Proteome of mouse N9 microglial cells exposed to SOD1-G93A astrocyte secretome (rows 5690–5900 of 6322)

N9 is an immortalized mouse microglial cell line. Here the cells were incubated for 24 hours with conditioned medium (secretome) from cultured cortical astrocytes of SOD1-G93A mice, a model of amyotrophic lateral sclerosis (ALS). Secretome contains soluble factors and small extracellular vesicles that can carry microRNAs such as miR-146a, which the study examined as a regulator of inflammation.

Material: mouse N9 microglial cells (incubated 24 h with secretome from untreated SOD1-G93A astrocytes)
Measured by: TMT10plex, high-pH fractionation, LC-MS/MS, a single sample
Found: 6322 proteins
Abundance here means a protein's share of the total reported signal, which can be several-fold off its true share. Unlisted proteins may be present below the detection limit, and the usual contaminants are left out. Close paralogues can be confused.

rank	gene name	amount (ppm)
5690	Nradd	15
5691	Tbc1d32	15
5692	Arhgef17	15
5693	Ptms	15
5694	St3gal4	15
5695	SNX13	15
5696	Xylb	15
5697	AGAP1	15
5698	PEG10	15
5699	Zbtb7a	15
5700	TRPS1	15
5701	Dennd5a	15
5702	Bmpr2	15
5703	Pten	15
5704	Cacna2d1	15
5705	PCOLCE	15
5706	Mavs	15
5707	Rab2b	15
5708	PPP2R3A	15
5709	PLA2G7	15
5710	MAP4K3	15
5711	Terf2ip	15
5712	Hsbp1	15
5713	Syn2	15
5714	Alg10b	15
5715	Prex2	15
5716	NAALAD2	15
5717	PPP1R11	15
5718	Gnb2	15
5719	Mastl	15
5720	MGLL	15
5721	EXTL3	15
5722	ECM1	15
5723	PIPOX	15
5724	Notch2	15
5725	Efr3a	14
5726	GALNT18	14
5727	CCDC97	14
5728	TSC22D1	14
5729	IGFBP7	14
5730	Tmem35a	14
5731	Pitpnc1	14
5732	Arl2bp	14
5733	FBXL19	14
5734	PHF14	14
5735	Derl2	14
5736	DOCK9	14
5737	Cnnm4	14
5738	Scaf4	14
5739	Hras	14
5740	Dda1	14
5741	Uhrf2	14
5742	TRIM21	14
5743	Plpp1	14
5744	CNEP1R1	14
5745	Bcam	14
5746	Tti2	14
5747	Aven	14
5748	Dnajb2	14
5749	Bap1	14
5750	H1-3	14
5751	Kirrel1	14
5752	Dph6	14
5753	Sil1	14
5754	Trp53bp2	14
5755	IFT57	14
5756	NBR1	14
5757	MBD1	14
5758	FAM69A	14
5759	Arhgap42	14
5760	Rpap2	14
5761	Prnp	14
5762	Selenow	14
5763	Galnt16	14
5764	Ppp3cc	14
5765	ROR2	14
5766	Tsc22d2	14
5767	Kif16b	14
5768	Gbp3	14
5769	Ift74	14
5770	Pex7	14
5771	Gstm7	14
5772	Yes1	14
5773	Gdpgp1	14
5774	Gcfc2	14
5775	Stmn3	14
5776	Cd81	14
5777	Slc2a3	13
5778	Ptprs	13
5779	Pomgnt1	13
5780	MCOLN1	13
5781	Tmem129	13
5782	IFT88	13
5783	IKBKE	13
5784	PYCR1	13
5785	Pde6d	13
5786	GGA3	13
5787	Gulp1	13
5788	FBXO44	13
5789	CCDC167	13
5790	Naa38	13
5791	Gspt2	13
5792	Phox2b	13
5793	Qsox1	13
5794	Bend3	13
5795	Nudt18	13
5796	TOR2A	13
5797	Cyb5r4	13
5798	Srebf2	13
5799	Irs2	13
5800	NUDT16	13
5801	MFSD8	13
5802	Cfap410	13
5803	Wipi1	13
5804	Nsmce3	13
5805	TMEM143	13
5806	Tceal3	13
5807	Surf2	13
5808	Gpm6a	13
5809	Slx9	13
5810	EVI5L	13
5811	PPT2	13
5812	P4HA3	13
5813	Cptp	13
5814	Ccnb2	13
5815	Ccdc186	13
5816	KAZN	13
5817	Praf2	13
5818	Zdhhc21	13
5819	Ybx3	13
5820	Znhit2	13
5821	Cyth3	13
5822	Tmed8	13
5823	IRAK1	13
5824	Rex1bd	13
5825	Tsen54	13
5826	Pcmtd2	13
5827	SUDS3	13
5828	CUL9	13
5829	Dync2i2	13
5830	Fitm2	13
5831	Cdk10	13
5832	MIF4GD	13
5833	Gstcd	13
5834	Maged1	13
5835	Polr1d	13
5836	Ncs1	13
5837	SREBF1	13
5838	PTPRG	13
5839	Dcaf1	13
5840	Mtres1	13
5841	Zfp37	13
5842	Fchsd2	13
5843	Trappc14	13
5844	TRPM7	13
5845	Hdhd5	13
5846	BDH2	13
5847	Rrp15	13
5848	P3h2	13
5849	Dolk	13
5850	Cavin3	13
5851	SLC27A3	13
5852	LSM14B	13
5853	Kat8	13
5854	Mecp2	13
5855	COMMD1	13
5856	Aen	13
5857	Plin4	13
5858	Gdap2	13
5859	ATAT1	12
5860	Mmp2	12
5861	PLEKHA7	12
5862	STK16	12
5863	Gemin6	12
5864	Golm1	12
5865	AASS	12
5866	Bmpr1a	12
5867	Dgkh	12
5868	Khdrbs3	12
5869	Pamr1	12
5870	Asap3	12
5871	Hspbap1	12
5872	KIF21A	12
5873	Vcam1	12
5874	Wdfy2	12
5875	Sgcb	12
5876	Rgs3	12
5877	Ung	12
5878	Tpk1	12
5879	Miga2	12
5880	Ppm1l	12
5881	SERPINE1	12
5882	EPN2	12
5883	RECQL4	12
5884	Rprd1a	12
5885	Sgip1	12
5886	Pex13	12
5887	Ddo	12
5888	Lmtk2	12
5889	Serpinf1	12
5890	KLHL26	12
5891	Spin1	12
5892	P3h3	12
5893	Cbs	12
5894	Pde1a	12
5895	Dync2li1	12
5896	Ndufb6	12
5897	Rb1	12
5898	ZFYVE27	12
5899	Ndor1	12
5900	Kifc1	12